## ZBTB17, Zinc finger and BTB domain-containing protein 17 in Homo sapiens

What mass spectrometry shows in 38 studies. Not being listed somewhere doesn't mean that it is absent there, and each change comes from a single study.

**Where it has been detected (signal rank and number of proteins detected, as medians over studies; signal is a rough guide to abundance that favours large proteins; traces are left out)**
D283 Med cells: rank 2500 of 9600 (1 study)
JeKo-1 cells: rank 3400 of 5500 (1 study)
naive T cells: rank 3700 of 5400 (1 study)
OVCAR-8 cells: rank 4200 of 6000 (1 study)
NALM-6 cells: rank 5000 of 8100 (1 study)
OV231 cells: rank 4700 of 7200 (1 study)
CD4+ T cells: rank 5000 of 7700 (1 study)
T-ALL cells: rank 4900 of 7500 (1 study)
K562 cells: rank 5400 of 8200 (2 studies, 5300 to 5500)
RC-K8 cells: rank 5300 of 7800 (1 study)
NCI-H929 cells: rank 5600 of 8500 (1 study)
Merkel cell carcinoma xenograft tumor (Homo sapiens with Mus musculus): rank 6300 of 11000 (1 study)
T-REx-293 cells: rank 6200 of 8900 (1 study)
1321N1 cells: rank 7100 of 11000 (1 study)
LS180 cells: rank 7200 of 11000 (1 study)
Huh7 cells: rank 7400 of 11000 (1 study)
MDA-MB-468 cells: rank 7500 of 11000 (1 study)

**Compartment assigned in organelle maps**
nucleus: NCI-H2009 cells, HEK293 cells

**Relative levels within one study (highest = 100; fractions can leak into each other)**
bone cancer cell lines 100, autonomic ganglia cancer cell lines 99, haematopoietic and lymphoid cancer cell lines 82, biliary tract cancer cell lines 69, down to prostate cancer cell lines 36
HCC70 cells 100, HCC1187 cells 87, HCC1569 cells 80, MCF7 cells 78, down to HCC1954 cells 55
MDA-MB-453 cells 100, HCC2157 cells 87, SUM185PE cells 79, MDA-MB-231 cells 64, down to HCC1937 cells 44

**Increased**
auxin-induced UPF1 depletion (12 h) vs DMSO — human HCT116 cells with auxin-inducible degron-tagged UPF1 — 2x (n=3)
auxin-induced UPF1 depletion (15 h) vs DMSO — human HCT116 cells with auxin-inducible degron-tagged UPF1 — 1.5x (n=5)
MG132 (from 2 h after infection) vs no MG132, in vaccinia virus infection at 12 h — human HFFF-TERT fibroblasts — 1.6x (n=3)
Torin2 (24 h) vs DMSO — human HMC3 microglial cells — 1.9x (n=3)
day 3 of neuronal differentiation vs undifferentiated iPSCs — human KOLF2.1J iPSCs differentiated into neurons in culture — 2.3x (n=5)
day 7 of neuronal differentiation vs undifferentiated iPSCs — human KOLF2.1J iPSCs differentiated into neurons in culture — 2x (n=5)
day 7 of differentiation vs day 0 iPSCs — human Ff-I01 iPSCs differentiated into hepatocyte-like cells in 2D culture — 3.3x (n=3)
day 9 of differentiation vs day 0 iPSCs — human Ff-I01 iPSCs differentiated into hepatocyte-like cells in 2D culture — 3.6x (n=3)
day 11 of differentiation vs day 0 iPSCs — human Ff-I01 iPSCs differentiated into hepatocyte-like cells in 2D culture — 2.8x (n=3)

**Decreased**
EBV infection (4 days) vs uninfected — primary B cells isolated from human peripheral blood and cultured — 1.9x (n=3)
EBV infection (7 days) vs uninfected — primary B cells isolated from human peripheral blood and cultured — 2.2x (n=3)
EBV infection (14 days) vs uninfected — primary B cells isolated from human peripheral blood and cultured — 2.5x (n=3)
EBV infection (28 days) vs uninfected — primary B cells isolated from human peripheral blood and cultured — 1.9x (n=3)
vaccinia virus 18 h vs 18 h mock — human HFFF-TERT fibroblasts — 1.7x (n=3)
venetoclax-azacitidine resistant subline vs parental — human HL-60 acute myeloid leukemia cells — 2.9x (n=4)
replicative senescent vs proliferative, both ATP-supplemented — NP-40-insoluble fraction of human IMR90 lung fibroblasts — 1.9x (n=4)
Inflachromene (5 days) vs untreated — proliferative early-passage human IMR90 lung fibroblasts — 1.8x (n=3)
serum starvation (0.01% FBS, 1 day) vs complete medium — proliferative early-passage human IMR90 lung fibroblasts — 1.7x (n=3)
day 7 of neuronal induction vs undifferentiated iPSCs — human iPSC-derived cells carrying doxycycline-inducible NGN2, cultured feeder-free — quantified only in iPSC (n=3)
MALAT1 knockdown vs negative control — human LM3 hepatocellular carcinoma cells — quantified only in control (n=3)
tamoxifen-resistant (TAMR) vs parental, both serum-starved and unstimulated — human MCF7 breast cancer cells — 2.5x (n=3)
wheldone (1 µM, 24 h) vs DMSO — human OV231 ovarian cancer cells — 1.8x (n=3)
wheldone (1 µM, 24 h) vs DMSO — human OVCAR3 ovarian cancer cells — 1.7x (n=3)
5 uM brequinar (7 days) vs DMSO — human PaTu-8902 pancreatic cancer cells — 1.6x (n=3)
MVA infection (12 h) vs mock-infected (12 h) — PMA-differentiated human THP-1 macrophages — 1.6x (n=2)
MVA infection with cytosine arabinoside (12 h) vs mock-infected (12 h) — PMA-differentiated human THP-1 macrophages — 1.6x (n=2)

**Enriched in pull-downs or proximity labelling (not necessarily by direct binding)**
Flag-EZH2 pull-down vs control pull-down without Flag-EZH2 — anti-Flag pull-downs from nuclear extracts of human ST88-14 cells — quantified only in ST88-14 Flag-EZH2 (n=3)

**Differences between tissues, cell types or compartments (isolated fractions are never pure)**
nucleus vs cytosol, resting cells — Homo sapiens CD4+ T cells — 4.8x higher (n=3)

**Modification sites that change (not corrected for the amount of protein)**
S120 phosphorylation (Q13105): MRTX1257 (24 h) vs DMSO — human NCI-H358 lung cancer cells — 1.3x higher (n=4)
S120 phosphorylation (Q13105): 4 days vs 0 min of differentiation — human pluripotent stem cells differentiating into cerebral organoids — 1.8x higher (n=4)
S120 phosphorylation (Q13105): 8 days vs 0 min of differentiation — human pluripotent stem cells differentiating into cerebral organoids — 1.9x higher (n=4)
S120 phosphorylation (Q13105): LB-100 (4 µM, 12 h) vs untreated — human SW-480 colorectal adenocarcinoma cells — 1.7x lower (n=4)
S120 phosphorylation (Q13105): 10 µM L41 (72 h) vs untreated — human U251 glioblastoma cells — 1.7x higher (n=4)